Heat shock 70kDa protein 1/8 (RHTO_02569), Rhodotorula toruloides

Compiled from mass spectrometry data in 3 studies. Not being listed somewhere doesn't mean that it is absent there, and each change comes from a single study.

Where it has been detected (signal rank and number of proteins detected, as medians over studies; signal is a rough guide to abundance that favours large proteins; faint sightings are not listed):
- cultured cells | rank 27 of 2800 (3 studies, 21 to 96)

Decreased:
- 120 h stationary phase vs 48 h exponential phase — Rhodotorula toruloides cells grown on xylose in batch bioreactors — 1.8x (n=3)
- 168 h late stationary phase vs 48 h exponential phase — Rhodotorula toruloides cells grown on xylose in batch bioreactors — 1.8x (n=3)